myh11a – Myosin, heavy chain 11a, smooth muscle, Danio rerio

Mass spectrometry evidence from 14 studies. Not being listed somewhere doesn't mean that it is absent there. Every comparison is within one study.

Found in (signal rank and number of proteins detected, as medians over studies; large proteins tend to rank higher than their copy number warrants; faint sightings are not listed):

  testis: rank 12 of 1100 (1 study)
  gastrointestinal tract: rank 40 of 1700 (1 study)
  heart: rank 85 of 1200 (1 study)
  larva: rank 470 of 6000 (1 study)
  atrium: rank 510 of 5300 (1 study)
  sperm: rank 570 of 4700 (1 study)
  larval trunk: rank 700 of 5700 (1 study)
  PAC2 cells: rank 750 of 6400 (1 study)
  ventricle: rank 670 of 5000 (1 study)
  eye: rank 710 of 2700 (1 study)
  endothelial cells: rank 1200 of 2000 (1 study)
  embryo: rank 1900 of 4600 (2 studies, 960 to 2800)
  liver: rank 1700 of 3000 (2 studies, 8 to 3300)

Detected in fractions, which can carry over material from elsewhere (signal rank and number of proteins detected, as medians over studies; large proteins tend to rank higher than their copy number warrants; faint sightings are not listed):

  skeletal muscle, mitochondria: rank 180 of 1100 (1 study)